shc1 (SHC-transforming protein 1) in Danio rerio [A0A8M3AJ37]

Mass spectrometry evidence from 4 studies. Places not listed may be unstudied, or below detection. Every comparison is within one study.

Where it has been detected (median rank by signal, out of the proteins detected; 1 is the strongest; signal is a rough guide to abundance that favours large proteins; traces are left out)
- PAC2 cells — #3200 of 6400 (1 study)
- liver — #2900 of 5200 (1 study)
- larval trunk — #3600 of 6800 (1 study)
- embryo — #4000 of 7700 (1 study)